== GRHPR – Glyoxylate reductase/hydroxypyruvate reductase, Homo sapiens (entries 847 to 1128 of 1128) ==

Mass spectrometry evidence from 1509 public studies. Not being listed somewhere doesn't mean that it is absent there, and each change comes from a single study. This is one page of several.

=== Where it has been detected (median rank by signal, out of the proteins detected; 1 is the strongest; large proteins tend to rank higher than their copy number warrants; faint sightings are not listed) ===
- low-density neutrophils  #1900 of 3200 (1 study)
- fibroblasts (Homo sapiens with Human betaherpesvirus 5)  #2800 of 6900 (1 study)
- giant cell tumor of bone cells  #2800 of 7000 (1 study)
- osteosarcoma cells  #2900 of 7100 (1 study)
- OMM2.3 cells  #2000 of 3300 (1 study)
- HFFF-TERT fibroblasts (Homo sapiens with Human betaherpesvirus 5)  #2900 of 7000 (2 studies, 2200 to 3700)
- embryoid bodies  #3000 of 7200 (1 study)
- LN-229 cells  #1900 of 2900 (1 study)
- SUP-T1 cells  #2000 of 3100 (1 study)
- renal proximal tubular epithelial cells  #3200 of 7500 (1 study)
- renal proximal tubular epithelial cells (Homo sapiens with BK polyomavirus)  #3200 of 7500 (1 study)
- AMO-1 cells  #2300 of 3900 (2 studies, 1700 to 3000)
- vertebra bone marrow  #2900 of 5400 (1 study)
- HFF cells infected with parasites (Toxoplasma gondii with Homo sapiens)  #2500 of 4000 (1 study)
- KM12 cells  #3000 of 5500 (2 studies, 2200 to 3700)
- pheochromocytoma cells  #2500 of 3600 (1 study)
- intracellular in epithelial cells (Pseudomonas aeruginosa with Homo sapiens)  #2900 of 4200 (1 study)
- Flp-In T-REx 293 cells  #4300 of 8300 (1 study)
- HaCaT cells (Homo sapiens with Human alphaherpesvirus 1)  #3600 of 5800 (1 study)
- HFFF-TERT fibroblasts (Homo sapiens with human cytomegalovirus)  #3800 of 5800 (1 study)

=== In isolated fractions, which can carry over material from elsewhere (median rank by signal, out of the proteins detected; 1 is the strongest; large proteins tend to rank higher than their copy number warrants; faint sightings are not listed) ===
- liver, RIPA-soluble fraction  #70 of 2200 (1 study)
- liver, S9 fraction  #49 of 850 (1 study)
- liver, low-speed pellet  #120 of 3600 (1 study)
- primary hepatocytes, culture medium  #65 of 870 (1 study)
- IMR-90 cells, insoluble fraction  #240 of 7300 (1 study)
- K562 cells, mitochondria  #170 of 3100 (1 study)
- retina, lysis buffer extract  #220 of 4400 (1 study)
- SU-DHL-5 cells, chromatin  #200 of 3400 (1 study)
- U2OS cells, mitochondrial membranes  #280 of 3600 (1 study)
- liver, mitochondria  #100 of 480 (1 study)
- spinal cord, synaptoneurosomes  #350 of 5500 (1 study)
- MIA PaCa-2 cells, soluble fraction  #220 of 2000 (1 study)
- U2OS cells, mitochondria-enriched membranes  #320 of 3900 (1 study)
- MHCCLM3 cells, extracellular vesicles  #200 of 1500 (1 study)
- liver, microsomes  #340 of 3800 (1 study)
- blood, depleted of abundant proteins  #200 of 1100 (1 study)
- glomerulus, cellular fraction  #300 of 2300 (1 study)
- seminal plasma, extracellular vesicles  #300 of 2200 (1 study)
- brain white matter, myelin  #460 of 4600 (1 study)
- LNCaP cells, extracellular vesicles  #430 of 3800 (1 study)
- MHCC97L cells, extracellular vesicles  #270 of 1500 (1 study)
- white matter, extracellular vesicles  #430 of 3500 (1 study)
- breast adipose tissue, extracellular vesicles  #350 of 2300 (1 study)
- IMR-90 cells, soluble fraction  #660 of 7100 (1 study)
- Brodmann area 39 cortex, sarkosyl-insoluble fraction  #280 of 1200 (1 study)
- iPSC-derived cortical neurons, insoluble fraction  #480 of 3200 (1 study)
- brain, total lysate  #280 of 1100 (1 study)
- retina, RIPA buffer extract  #580 of 4600 (1 study)
- MDA-MB-231 cells, sheddome supernatant  #390 of 2100 (1 study)
- K562 cells, mitochondria soluble fraction  #420 of 2200 (1 study)
- brain, extracellular vesicles  #450 of 2400 (2 studies, 410 to 500)
- SH-SY5Y cells, mitochondria  #500 of 3000 (1 study)
- MDA-MB-231 cells, cytosol  #600 of 4200 (1 study)
- iPSC-derived motor neurons, synaptosomes  #540 of 3300 (1 study)
- fibroblasts, cytosol (Homo sapiens with Murine respirovirus)  #730 of 5900 (1 study)
- angular gyrus, Sarkosyl-soluble fraction  #610 of 4000 (1 study)
- engineered vascular tissue, soluble extract  #880 of 8100 (1 study)
- HEK293F cells, cytoplasm  #740 of 5700 (1 study)
- HEK293T cells, mitochondria  #520 of 2800 (3 studies, 340 to 660)
- urine, extracellular vesicles  #410 of 1700 (2 studies, 400 to 420)
- 16HBE14o- cells, microvesicles  #610 of 3800 (1 study)
- umbilical vein endothelial cells, mitochondria (Homo sapiens with Acinetobacter baumannii)  #500 of 2600 (1 study)
- liver, RIPA-insoluble fraction  #400 of 1600 (1 study)
- HCT116 cells, cytoplasm  #550 of 3000 (2 studies, 530 to 570)
- kidney tubulointerstitium, cellular fraction  #450 of 2000 (1 study)
- fibroblasts, cytosol  #790 of 6100 (1 study)
- kidney organoids, extracellular matrix  #600 of 3500 (1 study)
- BEAS-2B cells, cytoplasm  #630 of 3800 (1 study)
- hippocampus, lysis buffer extract  #690 of 4300 (1 study)
- frontal cortex, aggregate-depleted supernatant  #410 of 1500 (1 study)
- aorta, whole extract  #470 of 2000 (1 study)
- virions (Human betaherpesvirus 5 with Homo sapiens)  #560 of 2800 (1 study)
- kidney organoids, cellular fraction  #690 of 4100 (1 study)
- THP-1 cells, culture medium  #480 of 2000 (1 study)
- kidney tubulointerstitium, extracellular matrix-enriched fraction  #430 of 1500 (1 study)
- LAPC-4 cells, extracellular vesicles  #850 of 5600 (1 study)
- MDS-L cells, nucleus  #550 of 2400 (1 study)
- foreskin fibroblasts, cytoplasm  #900 of 5900 (1 study)
- engineered vascular tissue, ECM-enriched extract (guanidine)  #1000 of 7800 (1 study)
- SW480 cells, culture medium  #860 of 5100 (1 study)
- angular gyrus, sarkosyl-insoluble fraction  #1100 of 7500 (1 study)
- fibroblasts, mitochondria  #600 of 2300 (1 study)
- KE-37 cells, centrosomes  #700 of 3000 (1 study)
- C91/PL cells, virions (Homo sapiens with Human T-lymphotropic virus 1)  #580 of 2100 (1 study)
- brain microvascular endothelial cells, extracellular vesicles  #700 of 2900 (1 study)
- K562 cells, NP-40-soluble fraction  #960 of 5400 (1 study)
- HEK293 cells, mitochondria  #790 of 3600 (4 studies, 460 to 1800)
- fetal cortex cerebroids, cellular CHAPS-soluble fraction  #690 of 2700 (1 study)
- MCF10A cells, extracellular vesicles  #600 of 2100 (1 study)
- HCT116 cells, culture medium  #670 of 2500 (1 study)
- virions (Zaire ebolavirus with Homo sapiens)  #780 of 3300 (1 study)
- PANC-1 cells, culture medium  #740 of 2800 (1 study)
- fibroblasts, mitochondria-enriched membranes  #780 of 3100 (1 study)
- HAP1 cells, mitochondria  #740 of 2700 (1 study)
- HEK293 cells, nucleoplasm  #860 of 3700 (2 studies, 810 to 910)
- umbilical vein endothelial cells, mitochondria  #770 of 2900 (1 study)
- iPSC-derived astrocytes, extracellular vesicles  #860 of 3600 (1 study)
- 16HBE14o- cells, microvesicles (Homo sapiens with Mycobacteroides abscessus)  #970 of 4500 (1 study)
- PANC-1 cells, extracellular vesicles  #740 of 2500 (1 study)
- pancreatic ductal adenocarcinoma cells, secretome  #820 of 3100 (1 study)
- vascular smooth muscle cells, extracellular vesicles  #960 of 3900 (1 study)
- hippocampus, RIPA buffer extract  #1000 of 4200 (1 study)
- HEK293F cells, cytosol  #840 of 2900 (1 study)
- induced pluripotent stem cells, mitochondria-enriched membranes  #900 of 3300 (1 study)
- Huh7 cells, cytoplasm  #1200 of 5700 (1 study)
- HEK293 cells, cytosol  #940 of 3500 (1 study)
- LS1034 cells, culture medium  #1200 of 5700 (1 study)
- iPSC-derived astrocytes, extracellular vesicles (Homo sapiens with JC polyomavirus)  #1000 of 3600 (1 study)
- MDA-MB-231 cells, membranes  #1100 of 4300 (1 study)
- bronchial epithelial cells, mucus  #1100 of 4000 (1 study)
- HEK293T cells, REEP5-positive ER membrane vesicles  #1100 of 3700 (1 study)
- HCT116 cells, nucleus  #1100 of 4100 (2 studies, 1000 to 1200)
- cerebral cortex, synaptoneurosomes  #1300 of 5400 (1 study)
- retinal pigment epithelium, mitochondria-enriched fraction  #1200 of 4100 (1 study)
- HEK293 cells, soluble fraction  #1300 of 4300 (1 study)
- A549 cells, late endosomes (Homo sapiens with Influenza A virus)  #1700 of 7200 (1 study)
- neuroblastoma xenograft, plasma membrane  #1300 of 4500 (1 study)
- glioblastoma cells, mitochondria-associated membranes  #1900 of 7500 (1 study)

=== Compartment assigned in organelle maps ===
- mitochondrion  MRC-5 cells, fibroblasts, HEK293 cells, iNeurons
- cytosol  U2OS cells, SGBS adipocytes, A549 cells

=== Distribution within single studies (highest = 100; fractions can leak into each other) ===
- BT-549 cells 100, HCC70 cells 96, HCC1569 cells 83, SK-BR-3 cells 83, down to HCC1954 cells 46
- hepatocytes 100, Kupffer cells 5, hepatic stellate cells 3, liver sinusoidal endothelial cells 1
- ME-1 cells 100, MM1 cells 99, Kasumi-1 cells 90, KG-1 cells 70, down to SET-2 cells 20
- G-361 cells 100, A375 cells 84, SH-4 cells 77, SK-MEL-1 cells 51, down to SK-MEL-3 cells 37
- COG-LL-356h cells 100, CCRF-SB cells 91, MN-60 cells 77, COG-LL-394h cells 64, down to COG-LL-402h cells 30
- COR-L24 cells 100, TT cells 98, SU.86.86 cells 65, KYSE-270 cells 43
- NUGC cells 100, MKN cells 28, HFE cells 22
- HUVEC 100, iPSC-derived endothelial cells 70, induced pluripotent stem cells 36
- fractions of trophectoderm stem cells: whole 100, extracellular vesicles 95, nanovesicles 47
- adipocytes 100, white adipose tissue 55, stromal vascular fraction 43
- U2OS cells 100, RPE1 cells 76, HEK293T cells 50, HCT116 cells 44
- SNU-387 cells 100, Huh7 cells 74, SNU-182 cells 59, HepG2 cells 53, down to HLE cells 22
- K562 cells 100, SK-MEL-2 cells 93, BLM cells 87, MCF7 cells 76, down to Jurkat cells 35
- SW1990 cells 100, Panc 10.05 cells 95, HPAC cells 46, PANC-1 cells 44, down to MIA PaCa-2 cells 25
- SNU-387 cells 100, Huh7 cells 75, SNU-182 cells 60, HepG2 cells 53, down to HLE cells 22
- astrocytes 100, GIN28 cells 73, GIN31 cells 48, GIN8 cells 17
- astrocytes membranes 100, GIN28 cells membranes 67, GIN31 cells membranes 55, GIN8 cells membranes 26
- PANC-1 cells 100, PANC-1 and stellate cell co-culture 89, pancreatic stellate cells 19
- OVSAHO cells 100, SK-OV-3 cells 100, KURAMOCHI cells 86, JHOC-5 cells 84, down to ES-2 cells 37
- fractions of neural stem cells: whole 100, cytosol 93, nucleus 33
- K562 cells 100, MOLM-16 cells 75, NOMO-1 cells 28
- BT-549 cells 100, MCF10A cells 53, MDA-MB-231 cells 36
- fractions of HEK293T cells: REEP5-positive ER membrane vesicles 100, whole 53, microsomes 40
- fractions of HEK293T cells: SEC61b-positive ER membrane vesicles 100, whole 84, microsomes 51
- fractions of MDA-MB-231 cells: motile vesicles 100, blebbisomes 66, large extracellular vesicles 41, small extracellular vesicles 31

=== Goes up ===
- PeS-9 (4 µM, 48 h) vs DMSO vehicle — human 22Rv1 prostate cancer cells — 1.6× (n=3)
- 22Rv1 prostate cancer cells vs benign RWPE-1 cells, both in MEM — human 22Rv1 prostate cancer cells vs human RWPE-1 benign prostate epithelial cells — 1.9× (n=3)
- actinomycin D + nutlin-3a vs untreated — human A549 lung carcinoma cells (lysate) — 3.2× (n=3)
- PR8 virus with NS1 F103/M106 infection vs mock — human A549 cells — 1.6× (n=6)
- dexamethasone (1 µM, 48 h) vs untreated — human A549 lung adenocarcinoma cells — 1.5× (n=4)
- osteogenic induction for 14 days vs growth medium (day 0), control shRNA cells — human ASC/TERT1 adipose-derived mesenchymal stem cells carrying a control shRNA vector — 1.5× (n=3)
- BT-549 triple-negative breast cancer cells vs non-tumorigenic MCF-10A cells — human BT-549 breast cancer cells vs human MCF-10A breast epithelial cells — 1.8× (n=9)
- day 70 vs day 0 of differentiation — human cerebral organoids derived from stem cells — 1.4× (n=4)
- day 120 vs day 0 of differentiation — human cerebral organoids derived from stem cells — 1.4× (n=4)
- cortical organoids (IDMA medium) vs undifferentiated iPSCs — 10-week cortical organoids differentiated from human induced pluripotent stem cells vs human induced pluripotent stem cells (UCLiOO017-A-1 line) — 1.7× (n=3)
- cortical organoids (BrainPhys medium) vs undifferentiated iPSCs — 10-week cortical organoids differentiated from human induced pluripotent stem cells vs human induced pluripotent stem cells (UCLiOO017-A-1 line) — 2.4× (n=3)
- rosiglitazone vs solvent control — adipocytes differentiated in culture from stromal vascular fraction cells of human subcutaneous adipose tissue — 2× (n=7)
- embryoid body differentiation vs undifferentiated stem cells — embryoid bodies differentiated from human H9 embryonic stem cells vs human H9 embryonic stem cells — 1.4× (n=3)
- embryoid body differentiation vs undifferentiated stem cells — embryoid bodies differentiated from human HS980 embryonic stem cells vs human HS980 embryonic stem cells — 1.6× (n=3)
- doxycycline-induced EWSR1-FLI1 knockdown vs untreated — human EW-1 Ewing sarcoma cells with doxycycline-inducible EWSR1-FLI1 shRNA — 1.6× (n=3)
- ADAM12S overexpression vs ZsGreen control — human H1688 small cell lung cancer cells stably expressing ZsGreen — 1.6× (n=3)
- hydrocortisone (2.75 µM, 48 h) vs vehicle — human H1944 lung adenocarcinoma cells grown after hormone deprivation — 1.7× (n=3)
- CSC-enriched spheroids in serum-free 3D culture vs adherent parental cells in serum-containing medium — human HCT116 colorectal cancer cells — 1.7× (n=3)
- day 12 of hepatogenic differentiation vs day 0 undifferentiated — human induced pluripotent stem cells undergoing hepatogenic differentiation — 2.5× (n=4)
- day 12 of HC3X differentiation vs day 0 undifferentiated — human induced pluripotent stem cells undergoing hepatogenic differentiation — 4.9× (n=4)
- day 20 of HC3X differentiation vs day 0 undifferentiated — human induced pluripotent stem cells undergoing hepatogenic differentiation — 5.6× (n=4)
- venetoclax-azacitidine resistant subline vs parental — human HL-60 acute myeloid leukemia cells — 1.6× (n=4)
- ionizing radiation-induced senescence vs proliferating cells — human hTERT RPE-1 retinal pigment epithelial cells — 1.8× (n=4)
- induced hepatocytes vs iPSCs, both control — induced hepatocytes differentiated from human iPSCs in culture vs human induced pluripotent stem cells — 2× (n=5)
- Ngn2-induced neurons (18 days) vs hiPSCs — human hiPSC-derived Ngn2-induced neurons vs human hiPSCs — 1.9× (n=2)
- day 4 vs day 0 of neuronal differentiation — H9 human embryonic stem cells differentiating into induced neurons by NGN2 induction — 1.3× (n=2)
- day 6 vs day 0 of neuronal differentiation — H9 human embryonic stem cells differentiating into induced neurons by NGN2 induction — 1.4× (n=2)
- day 8 vs day 0 of neuronal differentiation — H9 human embryonic stem cells differentiating into induced neurons by NGN2 induction — 1.9× (n=2)
- day 10 vs day 0 of neuronal differentiation — H9 human embryonic stem cells differentiating into induced neurons by NGN2 induction — 1.9× (n=2)
- day 12 vs day 0 of neuronal differentiation — H9 human embryonic stem cells differentiating into induced neurons by NGN2 induction — 1.7× (n=2)
- 9 days of differentiation vs undifferentiated iPSCs — human iPSC-derived NGN2-induced glial-free excitatory neurons (igNeurons) differentiated from iPSCs — 2.7× (n=3)
- day 40 neurons vs undifferentiated iPSCs — human iPSC-derived NGN2-induced glial-free excitatory neurons (igNeurons) differentiated from iPSCs — 3.6× (n=3)
- day 7 of neuronal induction vs undifferentiated iPSCs — human iPSC-derived cells carrying doxycycline-inducible NGN2, cultured feeder-free — 2.2× (n=3)
- day 14 of neuronal induction vs undifferentiated iPSCs — human iPSC-derived cells carrying doxycycline-inducible NGN2, cultured feeder-free — 2.2× (n=3)
- day 60 vs day 5 of maturation, wild type — human iPSC-derived cardiomyocytes — 3.6× (n=3)
- day 60 vs day 5 of maturation, cTnC D65A mutant — human iPSC-derived cardiomyocytes — 2.1× (n=3)
- iPSC-derived endothelial cells (day 21) vs undifferentiated iPSCs — human iPSC-derived endothelial cells vs human induced pluripotent stem cells — 1.8× (n=3)
- day 17 of differentiation vs day 0 — human induced pluripotent stem cells differentiated into keratinocytes in culture — 1.6× (n=5)
- day 10 of neuronal differentiation vs undifferentiated iPSCs — human KOLF2.1J iPSCs differentiated into neurons in culture — 1.8× (n=5)
- day 14 of neuronal differentiation vs undifferentiated iPSCs — human KOLF2.1J iPSCs differentiated into neurons in culture — 1.8× (n=5)
- day 21 of neuronal differentiation vs undifferentiated iPSCs — human KOLF2.1J iPSCs differentiated into neurons in culture — 1.7× (n=5)
- day 28 of neuronal differentiation vs undifferentiated iPSCs — human KOLF2.1J iPSCs differentiated into neurons in culture — 1.5× (n=5)
- day 17 of differentiation vs day 0 iPSCs — human Ff-I01 iPSCs differentiated into hepatocyte-like cells in 2D culture — 1.8× (n=2)
- day 21 of differentiation vs day 0 iPSCs — human Ff-I01 iPSCs differentiated into hepatocyte-like cells in 2D culture — 2.1× (n=3)
- differentiation day 2 (48 h) vs proliferating myoblasts (day -1) — immortalized human KM155C25 skeletal muscle satellite cells — 1.4× (n=3)
- differentiation day 3 (72 h) vs proliferating myoblasts (day -1) — immortalized human KM155C25 skeletal muscle satellite cells — 1.7× (n=3)
- differentiation day 4 (96 h) vs proliferating myoblasts (day -1) — immortalized human KM155C25 skeletal muscle satellite cells — 1.9× (n=3)
- hepatocellular carcinoma vs intrahepatic cholangiocarcinoma on normal liver — fresh-frozen tumour tissue from patients with liver or bile duct cancers — 2.5× (n=6)
- LNCaP prostate cancer cells vs benign RWPE-1 cells, both in MEM — human LNCaP prostate cancer cells vs human RWPE-1 benign prostate epithelial cells — 2.9× (n=3)
- day 15 of differentiation vs day 0, wild type — human LUHMES cells differentiated towards neurons in culture — 2.4× (n=3)
- palbociclib (7 days) vs DMSO, in serum-containing medium — human MDA-MB-231 breast cancer cells — 1.6× (n=2)
- palbociclib (7 days) vs DMSO, serum-free medium for the last 24 h — human MDA-MB-231 breast cancer cells — 1.7× (n=3)
- day 21 neural stem cells vs day 0 iPSCs — 3D neural stem cell spheroids derived from human SBAD2 iPSCs by neural induction vs human SBAD2 induced pluripotent stem cells — 2.4× (n=5)
- day 8 vs day 0 of neuronal induction, 2D culture — human ReNcell neural stem cells differentiated into neurons — 2.1× (n=2)
- day 18 vs day 0 of neuronal induction, 2D culture — human ReNcell neural stem cells differentiated into neurons — 2.8× (n=2)
- day 3 vs day 0 of neuronal induction, 3D culture — human ReNcell neural stem cells differentiated into neurons — 1.5× (n=2)
- day 8 vs day 0 of neuronal induction, 3D culture — human ReNcell neural stem cells differentiated into neurons — 1.6× (n=2)
- day 18 vs day 0 of neuronal induction, 3D culture — human ReNcell neural stem cells differentiated into neurons — 1.4× (n=2)
- differentiation for 10 days vs undifferentiated, wild type — human SH-SY5Y neuroblastoma cells — 1.6× (n=3)
- 8 days vs 0 min of differentiation — human pluripotent stem cells differentiating into cerebral organoids — 1.4× (n=4)
- MZ1-resistant vs parental — human SUM159 breast cancer cells — 1.6× (n=4)
- semantic dementia vs non-demented controls — laser-microdissected grey matter of temporal cortex from human post-mortem brain — 2.1× (n=22)
- early-onset Alzheimer's disease vs age-matched cognitively unimpaired younger controls — post-mortem middle temporal lobe grey matter from human donors — 2.2× (n=11)
- 2% DMSO vs N2B27 medium without DMSO — human naive pluripotent stem cells differentiated in 2D culture toward trophectoderm — 1.5×
- DON plus prostratin vs untreated — human U937 promonocytic cells — 1.3× (n=3)
- reconditioning with whole blood vs decellularized — tissue-engineered human veins — 4.3× (n=15)

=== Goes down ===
- EBV infection (4 days) vs uninfected — primary B cells isolated from human peripheral blood and cultured — 1.6× (n=3)
- EBV infection (7 days) vs uninfected — primary B cells isolated from human peripheral blood and cultured — 1.7× (n=3)
- EBV infection (14 days) vs uninfected — primary B cells isolated from human peripheral blood and cultured — 1.4× (n=3)
- chronic granulomatous disease vs healthy — purified blood neutrophil granulocytes from humans — 1.7× (n=5)
- neoplastic parenchyma vs histologically healthy acinar parenchyma — microdissected parenchymal regions of pancreas from pancreatic ductal adenocarcinoma patients — 2.3× (n=9)
- BRG1 knockout after 8 months vs early time point — human HCT116 colorectal cancer cells — 1.5× (n=2)
- two weeks vs one week in culture, untreated — 3D spheroids of primary human hepatocytes — 1.7× (n=3)
- MG132 (from 2 h after infection) vs no MG132, in vaccinia virus infection at 12 h — human HFFF-TERT fibroblasts — 1.3× (n=3)
- iPSC 201B7 vs parental dermal fibroblasts — human induced pluripotent stem cells 201B7 vs human dermal fibroblasts HDF1388 in culture — 2.2× (n=3)
- aneurysm tissue without thrombus vs control aorta — infrarenal abdominal aorta tissue from human adults — 1.6× (n=5)
- lesional psoriasis skin vs healthy control skin — laser-microdissected inner epidermis (excluding stratum corneum) of human skin biopsies — 1.6× (n=8)
- day 4 of differentiation vs day 0 iPSCs — human Ff-I01 iPSCs differentiated into hepatocyte-like cells in 2D culture — 1.5× (n=2)
- day 7 of differentiation vs day 0 iPSCs — human Ff-I01 iPSCs differentiated into hepatocyte-like cells in 2D culture — 2.3× (n=3)
- day 9 of differentiation vs day 0 iPSCs — human Ff-I01 iPSCs differentiated into hepatocyte-like cells in 2D culture — 2× (n=3)
- day 11 of differentiation vs day 0 iPSCs — human Ff-I01 iPSCs differentiated into hepatocyte-like cells in 2D culture — 1.5× (n=3)
- chronic BRAF-inhibitor resistant vs parental, both DMSO-treated — human K029A melanoma cells — 1.8× (n=3)
- chromophobe renal cell carcinoma tumour vs adjacent healthy kidney tissue — adjacent non-tumour kidney tissue from patients with chromophobe renal cell carcinoma — 3.3× (n=10)
- hepatocellular carcinoma tumor vs adjacent non-tumor tissue — liver tissue from patients with hepatocellular carcinoma — 4.9× (n=124)
- hepatocellular carcinoma tumor vs matched adjacent non-tumor tissue — liver tissue of hepatocellular carcinoma patients — 4.7× (n=8)
- lymphocyte-rich hepatocellular carcinoma vs adjacent normal tissue — formalin-fixed paraffin-embedded liver tissue from patients with hepatocellular carcinoma — 2.1× (n=13)
- hepatocellular carcinoma tumor vs adjacent non-tumorous liver — immune cell-depleted cell pellets (tumor, hepatocyte and stromal cells) from liver tissue of patients with hepatocellular carcinoma — 2.5× (n=29)
- severe alcohol-related hepatitis vs healthy liver — RIPA-soluble protein fraction of human liver tissue — 3.8× (n=11)
- alcohol-related cirrhosis vs healthy liver — RIPA-soluble protein fraction of human liver tissue — 1.8× (n=11)
- severe alcohol-related hepatitis vs alcohol-related cirrhosis — RIPA-soluble protein fraction of human liver tissue — 1.8× (n=12)
- severe alcohol-related hepatitis vs healthy liver — RIPA-insoluble protein fraction of human liver tissue — 2.5× (n=11)
- severe alcohol-related hepatitis vs alcohol-related cirrhosis — RIPA-insoluble protein fraction of human liver tissue — 2.8× (n=11)
- MALAT1 knockdown vs negative control — human LM3 hepatocellular carcinoma cells — 1.5× (n=3)
- long-term estrogen-deprived (LTED) vs parental, both serum-starved and unstimulated — human MCF7 breast cancer cells — 1.6× (n=3)
- long-term estrogen-deprived (LTED) cells in their own estrogen-free medium vs parental cells in normal medium — human MCF7 breast cancer cells — 1.6× (n=3)
- long-term estrogen deprivation vs parental regular medium — human MCF7 breast cancer cells — 1.5× (n=3)
- pancreatic ductal adenocarcinoma vs normal — formalin-fixed paraffin-embedded pancreas tissue from people — 1.6× (n=9)
- 48 h after enzymatic dissociation vs undissociated monolayer — human induced pluripotent stem cell-derived retinal pigment epithelium monolayers — 1.4× (n=3)
- lesional vs normally looking skin of psoriasis patients — skin biopsies of human volunteers and psoriasis patients — 1.5× (n=5)
- 500 nM decitabine vs untreated — human SKOV3-IP1 ovarian cancer cells — 2.1× (n=3)
- TNF plus cycloheximide (24 h) vs before treatment — culture supernatant of human THP-1 cells — 2.7× (n=4)
- squamous cell carcinoma vs basal cell carcinoma — tumour interstitial fluid from human skin tumour biopsies — 1.8× (n=7)

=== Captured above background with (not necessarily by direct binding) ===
- lysosomal APEX2 (LAMP1) vs cytosolic APEX2 (NES) — streptavidin pull-downs of APEX2-biotinylated proteins from human HEK293T cells — 5.5× (n=3)
- AIFM1-HA pull-down vs mock — anti-HA pull-downs from human HEK293T AIFM1 knockout cells — quantified only in AIFM1-HA (n=4)

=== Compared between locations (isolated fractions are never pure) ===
- embryonal carcinoma cells vs foreskin fibroblasts — Homo sapiens — 1.5× lower (n=3)
- late vs early endosomes, infected without amphotericin B — Homo sapiens A549 cells — 1.5× higher (n=3)
- primary adipocytes vs stromal vascular fraction — Homo sapiens — 2.2× higher (n=7)
- anion exchange late peak vs protein extract — guanidine-HCl extracts of thoracic aortic aneurysm tissue from patients — 2.5× lower (n=3)
- anion exchange early peak vs protein extract — guanidine-HCl extracts of thoracic aortic aneurysm tissue from patients — 2× lower (n=3)
- density fraction 4 (endo-lysosomal-enriched EVs) vs fraction 1 (plasma membrane-enriched EVs) — extracellular vesicles isolated by density gradient from postmortem brain tissue of individuals with Alzheimer's disease — 2.2× lower (n=8)
- immune-enriched vs tumor-enriched cellular neighborhood — archival FFPE triple-negative breast cancer tissue, laser-microdissected cellular neighborhoods — 1.7× lower (n=4)
- nucleus vs cytosol, resting cells — Homo sapiens CD4+ T cells — 3.2× lower (n=3)
- membrane/organelle fraction vs cytosol, resting cells — Homo sapiens CD4+ T cells — 1.6× lower (n=3)
- CD8+ T cells vs B cells — Homo sapiens — 2.4× lower (n=4)
- nucleus vs cytoplasm in mock-infected cells — Homo sapiens cultured cells — 4.9× lower (n=4)
- fibroblasts vs iPSCs — Homo sapiens — 1.4× higher (n=3)
- foreskin fibroblasts vs HS980 embryonic stem cells — Homo sapiens — 1.7× higher (n=3)
- nuclear vs cytoplasmic fraction, mock-infected — Homo sapiens foreskin fibroblasts — 17× lower (n=3)
- nuclear fraction vs cytoplasmic fraction — Homo sapiens HEK293F cells — 8.2× lower (n=4)
- microsomes vs cell lysate — human HEK293T cells expressing cleavable epitope-tagged REEP5 — 1.4× lower (n=3)
- microsomes vs cell lysate — human HEK293T cells expressing cleavable epitope-tagged SEC61b — 1.7× lower (n=3)
- hepatic stellate cells vs hepatocytes — Homo sapiens — 33× lower (n=3)
- HepG2 cells vs PH5CH hepatocytes — Homo sapiens — 2.2× higher (n=3)
- HT-29 cells vs iPSCs — Homo sapiens — 1.6× lower (n=3)
- Huh-7 Lunet hepatoma cells vs HEK293 cells — Homo sapiens — 1.9× higher (n=4)
- HUVECs vs iPSCs — Homo sapiens — 2.3× higher (n=3)
- 100,000 g pellet vs 10,000 g pellet — extracellular vesicles from conditioned medium of human Jurkat cells — 2.4× higher (n=3)
- liver sinusoidal endothelial cells vs hepatocytes — Homo sapiens — 73× lower (n=3)
- MCF-7 vs HEK293 cells — Homo sapiens — 1.5× higher (n=3)
- MoVes vs small EVs — extracellular vesicles from human MDA-MB-231 breast cancer cells — 3.4× higher (n=3)
- nucleus vs whole cell input — human neural stem cells — 3.1× lower (n=4)
- nucleus vs cytosol — human neural stem cells — 2.9× lower (n=4)
- hSYN1::dTomato+ neurons vs SOX2::EGFP+ progenitors at day 40 — Homo sapiens — 1.4× lower (n=3)
- islets vs exocrine tissue, non-pregnant — Homo sapiens — 1.7× lower (n=6)
- small membrane-bound remnants vs cell lysate — human SW480 colorectal cancer cells — 1.5× higher (n=3)
- purified myelin vs white matter homogenate — Homo sapiens white matter — 5.2× lower (n=2)
- white matter vs cortex in control brain — laser-microdissected formalin-fixed post-mortem human brain tissue — 2.5× higher (n=3)